# Cyclic-di-GMP-binding biofilm dispersal mediator protein (bdcA), Escherichia coli

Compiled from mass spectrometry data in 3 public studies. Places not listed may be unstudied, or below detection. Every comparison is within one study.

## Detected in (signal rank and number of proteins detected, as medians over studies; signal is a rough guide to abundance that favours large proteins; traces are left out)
- biofilm	#1800 of 2500 (1 study)

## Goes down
- stationary phase (22 h) vs exponential phase (3 h), in Escherichia coli BLR(DE3) cells grown in Luria Bertani broth: 11x (n=5)

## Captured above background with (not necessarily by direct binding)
- Resc4 pull-down vs column without bait, in soluble lysate of Escherichia coli on Ni-NTA columns: 5.5x (n=2)